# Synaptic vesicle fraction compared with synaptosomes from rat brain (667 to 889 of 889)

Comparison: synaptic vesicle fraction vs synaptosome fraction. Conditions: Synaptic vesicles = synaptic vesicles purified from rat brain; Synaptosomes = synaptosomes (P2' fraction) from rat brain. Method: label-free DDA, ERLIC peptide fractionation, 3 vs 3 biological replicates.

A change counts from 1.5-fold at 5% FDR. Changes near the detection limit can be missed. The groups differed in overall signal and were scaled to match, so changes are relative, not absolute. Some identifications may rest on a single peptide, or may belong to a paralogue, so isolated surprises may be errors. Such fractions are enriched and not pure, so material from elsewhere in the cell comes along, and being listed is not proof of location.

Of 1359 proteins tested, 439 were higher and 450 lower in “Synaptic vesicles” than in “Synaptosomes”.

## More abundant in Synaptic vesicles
Protein kinase C (Prkcd) [D4A0U0]  2.4×
Protein Zfhx3 (Zfhx3) [F1M547]  2.4×
Syntaxin-6 (Stx6) [Q63635]  2.4×
Glutathione peroxidase (Gpx4) [A0A0G2K398]  2.3×
Amyloid-beta precursor protein (App) [P08592]  2.3×
Protein Chl1 (Chl1) [M0RC17]  2.3×
Protein Hacd3 (Hacd3) [D4ABI7]  2.3×
Large ribosomal subunit protein eL18 (Rpl18) [P12001]  2.3×
Protein Wdfy3 (Wdfy3) [A0A0G2K9M4]  2.3×
Protein Crtac1 (Crtac1) [F1LQP7]  2.3×
V-type proton ATPase 16 kDa proteolipid subunit c (Atp6v0c) [P63081]  2.3×
Large ribosomal subunit protein eL27 (Rpl27) [P61354]  2.3×
Dipeptidyl aminopeptidase-like protein 6 (Dpp6) [F1LMR7]  2.3×
Protein kinase C gamma type (Prkcg) [P63319]  2.3×
Trophoblast glycoprotein (Tpbg) [Q5PQV5]  2.3×
Ras-related protein Rap-1A (Rap1a) [P62836]  2.3×
60S ribosomal protein L7 (Rpl7) [B0K031]  2.3×
Asparagine-linked glycosylation 5 homolog (Yeast, dolichyl-phosphate beta-glucosyltransferase), isoform CRA_a (Alg5) [Q4QQS6]  2.2×
Protein Cpne2 (Cpne2) [F1M1L9]  2.2×
Protein Rundc3a (Rundc3a) [F1LRZ9]  2.2×
2',3'-cyclic-nucleotide 3'-phosphodiesterase (Cnp) [P13233]  2.2×
Transcriptional activator protein Pur-alpha (Pura) [F1LPS8]  2.2×
G protein-coupled receptor 37-like 1, isoform CRA_a (Gpr37l1) [B4F7C1]  2.2×
26S proteasome regulatory subunit 6A (Psmc3) [Q63569]  2.2×
Neutral cholesterol ester hydrolase 1 (Nceh1) [B2GV54]  2.2×
Ribosome-releasing factor 2, mitochondrial (Gfm2) [F1LMZ4]  2.2×
Protein LOC100909595 (Slc2a3) [A0A0G2JSJ3]  2.2×
Beta-2-microglobulin (B2m) [P07151]  2.2×
Copine 8 protein (Cpne8) [B5DEX3]  2.2×
UBX domain-containing protein 4 (Ubxn4) [Q5HZY0]  2.2×
Thy-1 membrane glycoprotein (Thy1) [P01830]  2.1×
ATP-dependent 6-phosphofructokinase (Pfkm) [Q52KS1]  2.1×
Large ribosomal subunit protein eL31 (Rpl31) [P62902]  2.1×
Actin-related protein 2/3 complex subunit 5-like protein (Arpc5l) [A1L108]  2.1×
Membrane-associated progesterone receptor component 1 (Pgrmc1) [P70580]  2.1×
Ras-related protein Rap-1b (Rap1b) [Q62636]  2.1×
SERPINE1 mRNA-binding protein 1 (Serbp1) [Q6AXS5]  2.1×
Synapsin II, isoform CRA_a (Syn2) [G3V733]  2×
Small ribosomal subunit protein uS4 (Rps9) [P29314]  2×
Vesicle-fusing ATPase (Nsf) [A0A0G2K6U1]  2×
Cell adhesion molecule 4 (Cadm4) [F1M7V6]  2×
26S proteasome non-ATPase regulatory subunit 11 (Psmd11) [F1LMZ8]  1.9×
DNA fragmentation factor subunit beta (Cad) [D4A8A0]  1.9×
Chaperonin containing Tcp1, subunit 6A (Zeta 1) (Cct6a) [Q3MHS9]  1.9×
Ras-related protein M-Ras (Mras) [P97538]  1.9×
Neuronal membrane glycoprotein M6-a (Gpm6a) [Q812E9]  1.9×
Synaptosomal-associated protein 25 (Snap25) [P60881]  1.9×
Actin-related protein 2/3 complex subunit 4 (Arpc4) [B2RZ72]  1.9×
Sodium/calcium exchanger 1 (Slc8a1) [R9PXZ4]  1.9×
Protein Cpne6 (Cpne6) [D4ACG7]  1.9×
ATP-dependent 6-phosphofructokinase, platelet type (Pfkp) [P47860]  1.9×
Protein Cisd2 (Cisd2) [D4AAE9]  1.9×
Protein Atl2 (Atl2) [F1LQ09]  1.9×
Oligophrenin-1 (Ophn1) [P0CAX5]  1.9×
ATP-dependent 6-phosphofructokinase, liver type (Pfkl) [P30835]  1.9×
Syntaxin-binding protein 5 (Stxbp5) [Q9WU70]  1.9×
Exocyst complex component 6 (Exoc6) [F1M0F4]  1.9×
Proto-oncogene tyrosine-protein kinase Src (Src) [Q9WUD9]  1.8×
Limbic system-associated membrane protein (Lsamp) [Q62813]  1.8×
Junctional adhesion molecule C (Jam3) [Q68FQ2]  1.8×
40S ribosomal protein S25 (Rps25) [A0A0H2UHU0]  1.8×
Beta-adrenergic receptor kinase 1 (Grk2) [P26817]  1.8×
Actin-related protein 2/3 complex subunit 1A (Arpc1a) [Q99PD4]  1.8×
26S protease regulatory subunit 7 (Psmc2) [G3V7L6]  1.8×
Protein Spcs2 (Spcs2) [D3ZD11]  1.7×
Actin related protein 2/3 complex, subunit 2 (Predicted), isoform CRA_a (Arpc2) [A0A0G2K9A2]  1.7×
Tyrosine-protein kinase Fyn (Fyn) [Q62844]  1.7×
26S proteasome non-ATPase regulatory subunit 2 (Psmd2) [Q4FZT9]  1.7×
Limb and neural patterns (Lnp) [A0JN29]  1.7×
60S ribosomal protein L14 (Rpl14) [F1LSW7]  1.7×
40S ribosomal protein S6 (Rps6) [M0RD75]  1.7×
Endophilin-B1 (Sh3glb1) [Q6AYE2]  1.7×
Serine/threonine-protein kinase MARK1 (Mark1) [O08678]  1.7×
Very-long-chain 3-oxoacyl-CoA reductase (Hsd17b12) [Q6P7R8]  1.6×
Protein Cdh13 (Cdh13) [F1M7X3]  1.6×
Microtubule-associated protein 6 (Map6) [Q63560]  1.6×
OX-2 membrane glycoprotein (Cd200) [P04218]  1.6×
Neuronal pentraxin-1 (Nptx1) [P47971]  1.6×
Phosphatidylinositol-3-phosphatase SAC1 (Sacm1l) [Q9ES21]  1.6×
Casein kinase 1 epsilon (Csnk1e) [Q9JJ76]  1.6×
Thioredoxin-related transmembrane protein 2 (Tmx2) [Q5XIK2]  1.6×
Tumor protein D54 (Tpd52l2) [Q6PCT3]  1.6×
Lysophosphatidylserine lipase ABHD12 (Abhd12) [Q6AYT7]  1.6×
Calnexin (Canx) [P35565]  1.6×
Protein Epha4 (Epha4) [D3ZZK3]  1.6×
T-complex protein 1 subunit epsilon (Cct5) [Q68FQ0]  1.5×
Clusterin (Clu) [G3V836]  1.5×
Neural cell adhesion molecule 1 (Ncam1) [F1LUV9]  1.5×
Glyceraldehyde-3-phosphate dehydrogenase (Gapdh) [P04797]  1.5×
Large ribosomal subunit protein uL4 (Rpl4) [P50878]  1.5×
B-cell receptor-associated protein 31 (Bcap31) [Q6AY58]  1.5×

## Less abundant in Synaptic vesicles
Arf-GAP with SH3 domain, ANK repeat and PH domain-containing protein 1 (Asap1) [A0A0G2JX76]  3×
Casein kinase II subunit beta (Csnk2b) [P67874]  3×
Phospholipid phosphatase-related protein type 4 (Plppr4) [G3V864]  3×
Serine/threonine-protein phosphatase PP1-gamma catalytic subunit (Ppp1cc) [P63088]  3×
Septin-4 (Septin4) [A0A096MJN4]  2.9×
Protein Ptprd (Ptprd) [M0RB22]  2.9×
Visinin-like protein 1 (Vsnl1) [P62762]  2.9×
Protein Sik3 (Sik3) [M0RD40]  2.9×
A disintegrin and metallopeptidase domain 11 (Predicted), isoform CRA_a (Adam11) [D4A6U1]  2.9×
Nuclear migration protein nudC (Nudc) [Q63525]  2.9×
Septin-8 (Septin8) [A0A0G2K7G7]  2.9×
L-lactate dehydrogenase B chain (Ldhb) [P42123]  2.9×
Protein LOC681355 (LOC681355) [F1M1A6]  2.9×
Cytoplasmic dynein 1 light intermediate chain 1 (Dync1li1) [G3V7G0]  2.9×
Noelin (Olfm1) [Q62609]  2.8×
Septin-7 (Septin7) [F1LMC7]  2.8×
Dihydropyrimidinase-related protein 4 (Dpysl4) [Q62951]  2.8×
F-actin-capping protein subunit alpha-2 (Capza2) [Q3T1K5]  2.8×
Endoplasmic reticulum resident protein 29 (Erp29) [P52555]  2.8×
Long-chain-fatty-acid--CoA ligase 6 (Acsl6) [P33124]  2.8×
Putative hydrolase DDAH2 (Ddah2) [Q6MG60]  2.8×
Neuroplastin (Nptn) [P97546]  2.8×
Alpha-1,4 glucan phosphorylase (Pygm) [G3V8V3]  2.8×
Protein FAM131B (Fam131b) [F8WFH6]  2.8×
Eukaryotic translation initiation factor 5A-1 (Eif5a) [Q3T1J1]  2.8×
Neuronal calcium sensor 1 (Ncs1) [P62168]  2.7×
Plasma membrane calcium-transporting ATPase 1 (Atp2b1) [P11505]  2.7×
Protein Ccny (Ccny) [F1MA89]  2.7×
6-phosphogluconate dehydrogenase, decarboxylating (Pgd) [P85968]  2.7×
Protein Sorcs2 (Sorcs2) [D3ZW09]  2.7×
Protein Prkcsh (Prkcsh) [B1WC34]  2.7×
Unconventional myosin-Id (Myo1d) [Q63357]  2.7×
Creatine kinase, mitochondrial 1, ubiquitous (Ckmt1b) [Q5BJT9]  2.6×
Engulfment and cell motility 2, ced-12 homolog (C. elegans), isoform CRA_b (Elmo2) [G3V982]  2.6×
Protein Brk1 (Brk1) [D3ZUP5]  2.6×
Alpha-1,4 glucan phosphorylase (Pygb) [G3V6Y6]  2.6×
Aldehyde dehydrogenase (Aldh3a2) [G3V9W6]  2.6×
Rho guanine nucleotide exchange factor 7 (Arhgef7) [A0A0G2QC21]  2.6×
Integrin beta (Itgb8) [A0A0G2JVU1]  2.6×
Protein Tnik (Tnik) [A0A0G2K490]  2.6×
Bifunctional glutamate/proline--tRNA ligase (Eprs1) [Q6TXE9]  2.5×
Calcium-transporting ATPase (Atp2b4) [D3ZH00]  2.5×
Protein Rhoc (Rhoc) [B2RYP0]  2.5×
Annexin A5 (Anxa5) [P14668]  2.5×
IQ motif and SEC7 domain-containing protein 1 (Iqsec1) [A0A0G2JUG7]  2.5×
Myadm protein (Myadm) [Q05BA4]  2.5×
Protein Mtmr1 (Mtmr1) [D3ZKK5]  2.5×
AMP deaminase 2 (Ampd2) [A0A0G2K3U1]  2.5×
Leucine-rich repeat LGI family, member 3 (Predicted), isoform CRA_b (Lgi3) [D3ZN61]  2.5×
Neuron-specific calcium-binding protein hippocalcin (Hpca) [P84076]  2.4×
Neurofascin (Nfasc) [P97685]  2.4×
Engulfment and cell motility 1, ced-12 homolog (C. elegans) (Predicted), isoform CRA_a (Elmo1) [D3ZY46]  2.4×
CaM kinase-like vesicle-associated protein (Camkv) [Q63092]  2.4×
Protein Ddx6 (Ddx6) [D3ZD73]  2.4×
Fsd1 protein (Fsd1) [B1H2A2]  2.4×
Aldehyde dehydrogenase, mitochondrial (Aldh2) [F1LN88]  2.4×
Dual specificity mitogen-activated protein kinase kinase 2 (Map2k2) [P36506]  2.4×
Calcium/calmodulin-dependent protein kinase type II subunit delta (Camk2d) [P15791]  2.4×
Inositol 1,4,5-trisphosphate receptor type 1 (Itpr1) [F1LQX8]  2.3×
Protein Snta1 (Snta1) [B5DFL0]  2.3×
Calcium/calmodulin-dependent protein kinase type II subunit alpha (Camk2a) [P11275]  2.3×
Protein Dag1 (Dag1) [F1M8K0]  2.3×
Rho guanine nucleotide exchange factor 2 (Arhgef2) [A0A0G2K0V4]  2.3×
Kinesin light chain 2 (Predicted), isoform CRA_b (Klc2) [B2GV74]  2.2×
Protein Adam23 (Adam23) [D3ZT36]  2.2×
Endophilin-B2 (Sh3glb2) [Q5PPJ9]  2.2×
Max dimerization protein 3 (Rab24) [A0A096MKB0]  2.2×
BDNF/NT-3 growth factors receptor (Ntrk2) [Q63604]  2.2×
Contactin-associated protein 1 (Cntnap1) [P97846]  2.2×
FAS-associated factor 2 (Faf2) [A0A0G2JTA0]  2.2×
Dystrobrevin (Dtna) [D4A772]  2.2×
A-kinase anchor protein 7 isoforms delta and gamma (Akap7) [A0A0A0MXX1]  2.2×
Guanine nucleotide-binding protein G(I)/G(S)/G(T) subunit beta-1 (Gnb1) [P54311]  2.2×
Synaptobrevin homolog YKT6 (Ykt6) [Q5EGY4]  2.1×
Cerebellin-1 (Cbln1) [P63182]  2.1×
Hyou1 protein (Hyou1) [Q6P136]  2.1×
Hemoglobin subunit beta-1 (Hbb) [P02091]  2.1×
Sodium/potassium-transporting ATPase subunit beta-1 (Atp1b1) [P07340]  2.1×
Protein Plxnb1 (Plxnb1) [D3ZDX5]  2.1×
Serine/threonine-protein phosphatase PGAM5, mitochondrial (Pgam5) [G3V9N1]  2.1×
Neurocalcin-delta (Ncald) [Q5PQN0]  2.1×
Serine/threonine-protein kinase TAO1 (Taok1) [O88664]  2×
Hippocalcin-like protein 1 (Hpcal1) [P62749]  2×
Microtubule-associated protein (Mapt) [D4A1Q2]  2×
Ezrin (Ezr) [A0A0G2K890]  2×
Peroxiredoxin-like 2A (Prxl2a) [Q6AXX6]  2×
CLIP-associating protein 2 (Clasp2) [Q99JD4]  2×
Casein kinase II subunit alpha (Csnk2a1) [P19139]  2×
Leucine-rich glioma-inactivated protein 1 (Lgi1) [Q8K4Y5]  2×
Paralemmin-1 (Palm) [Q920Q0]  2×
Guanine nucleotide-binding protein G(I)/G(S)/G(T) subunit beta-2 (Gnb2) [P54313]  2×
Protein Ccnyl1 (Ccnyl1) [F1M4U0]  1.9×
Serine/threonine-protein kinase DCLK1 (Dclk1) [A0A0G2KB92]  1.9×
Protein Plcxd2 (Plcxd2) [D4A4P6]  1.9×
Reticulon-1 (Rtn1) [Q64548]  1.9×
Glutamate decarboxylase 2 (Gad2) [Q05683]  1.9×
Phosphoribosyl pyrophosphate synthase-associated protein 2 (Prpsap2) [O08618]  1.9×
Electrogenic sodium bicarbonate cotransporter 1 (Slc4a4) [Q9JI66]  1.8×
Transmembrane emp24 domain-containing protein 10 (Tmed10) [Q63584]  1.8×
Sodium/potassium-transporting ATPase subunit alpha-2 (Atp1a2) [P06686]  1.8×
Dolichyl-diphosphooligosaccharide--protein glycosyltransferase subunit 2 (Rpn2) [A0A0G2K757]  1.8×
Microtubule-associated protein 1 light chain 3 alpha (Map1lc3a) [Q6XVN8]  1.8×
Brain acid soluble protein 1 (Basp1) [A0A0G2K1L8]  1.8×
Aspartyl aminopeptidase (Dnpep) [Q4V8H5]  1.8×
Sodium/potassium-transporting ATPase subunit alpha-3 (Atp1a3) [P06687]  1.8×
Calcium-transporting ATPase (Atp2a3) [G3V9U7]  1.8×
Myristoylated alanine-rich C-kinase substrate (Marcks) [F1LMW7]  1.8×
Heterogeneous nuclear ribonucleoprotein K (Hnrnpk) [P61980]  1.8×
IQ motif and SEC7 domain-containing protein 3 (Iqsec3) [F1LPA3]  1.8×
Huntingtin (Htt) [G3V9P7]  1.8×
Neuritin (Nrn1) [M0RBE5]  1.8×
ARF GTPase-activating protein GIT1 (Git1) [Q9Z272]  1.8×
Protein Map1lc3b2 (Map1lc3b2) [A0A0G2K9Q7]  1.8×
Sodium/potassium-transporting ATPase subunit alpha-1 (Atp1a1) [P06685]  1.7×
Annexin A3 (Anxa3) [P14669]  1.7×
Actin-binding protein WASF1 (Wasf1) [Q5BJU7]  1.7×
Neuronal membrane glycoprotein M6-b (Gpm6b) [A0A0G2JZB8]  1.7×
Alpha glucosidase 2 alpha neutral subunit (Predicted) (Ganab) [D3ZAN3]  1.7×
N-myc downstream regulated gene 4, isoform CRA_c (Ndrg4) [G3V7P8]  1.7×
Protein Wdr37 (Wdr37) [D3ZQ02]  1.7×
Protein Hip1r (Hip1r) [F1LML7]  1.7×
cAMP and cAMP-inhibited cGMP 3',5'-cyclic phosphodiesterase 10A (Pde10a) [Q9QYJ6]  1.7×
Intersectin-1 (Itsn1) [Q9WVE9]  1.7×
Synaptojanin-1 (Synj1) [D4ABN3]  1.6×
Guanine nucleotide-binding protein subunit beta-4 (Gnb4) [O35353]  1.6×
DnaJ homolog subfamily A member 1 (Dnaja1) [P63036]  1.6×
Protein Wasf3 (Wasf3) [M0R7F3]  1.6×
Guanine nucleotide binding protein, alpha 11 (Gna11) [G3V6Q6]  1.6×
Serine/threonine-protein phosphatase (Ppp3cc) [E2CWF1]  1.6×
MAGUK p55 subfamily member 2 (Mpp2) [D3ZAA9]  1.5×
Guanine nucleotide-binding protein G(o) subunit alpha (Gnao1) [P59215]  1.5×
Phosphatidylserine lipase ABHD16A (Abhd16a) [Q6MG55]  1.5×